**misp Mitotic interactor and substrate of PLK1 isoform X1 in Danio rerio**

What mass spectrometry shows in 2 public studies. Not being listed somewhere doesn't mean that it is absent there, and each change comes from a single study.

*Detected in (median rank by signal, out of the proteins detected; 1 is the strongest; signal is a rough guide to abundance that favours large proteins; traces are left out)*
- liver	no. 2400 of 5200 (1 study)

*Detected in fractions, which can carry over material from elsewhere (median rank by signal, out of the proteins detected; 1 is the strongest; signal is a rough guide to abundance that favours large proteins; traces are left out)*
- lens, nucleus	no. 67 of 1500 (1 study)
- lens, cortex	no. 140 of 1600 (1 study)

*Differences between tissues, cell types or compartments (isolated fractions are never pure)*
- lens nucleus vs lens cortex [lens of adult wild-type AB zebrafish]: 4.2-fold higher (n=3)